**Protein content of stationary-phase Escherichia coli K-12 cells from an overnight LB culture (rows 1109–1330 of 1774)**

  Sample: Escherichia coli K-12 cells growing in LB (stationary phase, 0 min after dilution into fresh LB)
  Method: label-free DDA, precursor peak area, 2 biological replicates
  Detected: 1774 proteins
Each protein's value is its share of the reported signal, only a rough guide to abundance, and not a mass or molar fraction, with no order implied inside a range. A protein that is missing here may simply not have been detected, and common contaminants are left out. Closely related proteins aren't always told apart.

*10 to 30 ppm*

| gene | accession |
| --- | --- |
| adhP | P39451 |
| apt | P69503 |
| argE | P23908 |
| argH | P11447 |
| argP | P0A8S1 |
| aroD | P05194 |
| aroE | P15770 |
| artJ | P30860 |
| asmA | P28249 |
| asnA | P00963 |
| astA | P0AE37 |
| azoR | P41407 |
| betB | P17445 |
| blc | P0A901 |
| cadC | P23890 |
| ccp | P37197 |
| cheB | P07330 |
| cheZ | P0A9H9 |
| cmoA | P76290 |
| corA | P0ABI4 |
| cyaY | P27838 |
| cyoB | P0ABI8 |
| ddpA | P76128 |
| deaD | P0A9P6 |
| dedD | P09549 |
| degS | P0AEE3 |
| dicA | P06966 |
| dnaG | P0ABS5 |
| dnaX | P06710 |
| dsbG | P77202 |
| dtd | P0A6M4 |
| dusA | P32695 |
| efeO | P0AB24 |
| emrA | P27303 |
| emtA | P0C960 |
| envC | P37690 |
| exuR | P0ACL2 |
| fabR | P0ACU5 |
| fabY | P0ADQ2 |
| fadH | P42593 |
| fadI | P76503 |
| fecB | P15028 |
| fepB | P0AEL6 |
| fetA | P77279 |
| flgL | P29744 |
| flgM | P0AEM4 |
| fliM | P06974 |
| focA | P0AC23 |
| folC | P08192 |
| folP | P0AC13 |
| folX | P0AC19 |
| fpr | P28861 |
| fruB | P69811 |
| ftsA | P0ABH0 |
| ftsP | P26648 |
| glnE | P30870 |
| glnG | P0AFB8 |
| gloC | P75849 |
| helD | P15038 |
| hemB | P0ACB2 |
| hemH | P23871 |
| hfq | P0A6X3 |
| hisB | P06987 |
| hpf | P0AFX0 |
| hxpA | P77625 |
| hxpB | P77247 |
| ilvD | P05791 |
| ilvE | P0AB80 |
| iscA | P0AAC8 |
| ispB | P0AD57 |
| ispF | P62617 |
| ispU | P60472 |
| kdsD | P45395 |
| leuC | P0A6A6 |
| livJ | P0AD96 |
| lolC | P0ADC3 |
| lolE | P75958 |
| lpxB | P10441 |
| lpxL | P0ACV0 |
| lpxM | P24205 |
| maa | P77791 |
| mdoD | P40120 |
| metE | P25665 |
| metL | P00562 |
| miaA | P16384 |
| minE | P0A734 |
| mltB | P41052 |
| mnmA | P25745 |
| mrcA | P02918 |
| mrdA | P0AD65 |
| msrC | P76270 |
| mukE | P22524 |
| mukF | P60293 |
| murE | P22188 |
| murF | P11880 |
| murQ | P76535 |
| mutL | P23367 |
| nadC | P30011 |
| nagK | P75959 |
| nanE | P0A761 |
| nanK | P45425 |
| napA | P33937 |
| narK | P10903 |
| nrdD | P28903 |
| nuoJ | P0AFE0 |
| parE | P20083 |
| pcm | P0A7A5 |
| pdxK | P40191 |
| pdxY | P77150 |
| phoU | P0A9K7 |
| potA | P69874 |
| potF | P31133 |
| ppsR | P0A8A4 |
| ppx | P0AFL6 |
| prmB | P39199 |
| ptsN | P69829 |
| ptsP | P37177 |
| purD | P15640 |
| purL | P15254 |
| purU | P37051 |
| putP | P07117 |
| puuA | P78061 |
| pyrD | P0A7E1 |
| racR | P76062 |
| radA | P24554 |
| ribF | P0AG40 |
| rihC | P22564 |
| rlmH | P0A8I8 |
| rlmI | P75876 |
| rnpA | P0A7Y8 |
| rof | P0AFW8 |
| rpoN | P24255 |
| rsfS | P0AAT6 |
| rsmA | P06992 |
| rsmE | P0AGL7 |
| rsmG | P0A6U5 |
| ruvB | P0A812 |
| sbcB | P04995 |
| sbcC | P13458 |
| sdaB | P30744 |
| selA | P0A821 |
| sixA | P76502 |
| smpB | P0A832 |
| smrA | P76053 |
| smrB | P0A8B2 |
| solA | P40874 |
| srlD | P05707 |
| sufA | P77667 |
| tamB | P39321 |
| tcdA | Q46927 |
| tcyN | P37774 |
| tcyP | P77529 |
| tdk | P23331 |
| tgt | P0A847 |
| thrB | P00547 |
| tolA | P19934 |
| tonB | P02929 |
| tsaC | P45748 |
| tsaD | P05852 |
| ubiD | P0AAB4 |
| udk | P0A8F4 |
| ulaR | P0A9W0 |
| ung | P12295 |
| uvrD | P03018 |
| waaF | P37692 |
| wecB | P27828 |
| wecC | P27829 |
| xylB | P09099 |
| yacG | P0A8H8 |
| yagE | P75682 |
| yagU | P0AAA1 |
| yaiL | P51024 |
| yajC | P0ADZ7 |
| ybaK | P0AAR3 |
| ybbO | P0AFP4 |
| ybcL | P77368 |
| ybdK | P77213 |
| ycbJ | P0AB03 |
| yceF | P0A729 |
| ycgB | P29013 |
| ycgL | P0AB43 |
| yciH | P08245 |
| ycjY | P76049 |
| ydcY | P64455 |
| ydgJ | P77376 |
| ydhQ | P77552 |
| ydhS | P77148 |
| yeaO | P76243 |
| yebY | P64506 |
| yehS | P33355 |
| yeiG | P33018 |
| ygiF | P30871 |
| ygiQ | Q46861 |
| ygiS | Q46863 |
| yhbW | P0ADV5 |
| yhbY | P0AGK4 |
| yheO | P64624 |
| yhhA | P0ADX7 |
| yibF | P0ACA1 |
| yidA | P0A8Y5 |
| yidB | P09996 |
| yidR | P31455 |
| yihD | P0ADP9 |
| yihX | P0A8Y3 |
| yjbQ | P0AF48 |
| yjbR | P0AF50 |
| yjdC | P0ACU7 |
| yjdI | P0AF59 |
| yjdJ | P39274 |
| yjgM | P39337 |
| yjiA | P24203 |
| yjjA | P18390 |
| yjjV | P39408 |
| yjjX | P39411 |
| ynfE | P77374 |
| ynjB | P76223 |
| yohF | P33368 |
| yqaB | P77475 |
| yqcA | P65367 |
| yqjE | P64585 |
| yraR | P45469 |
| zapB | P0AF36 |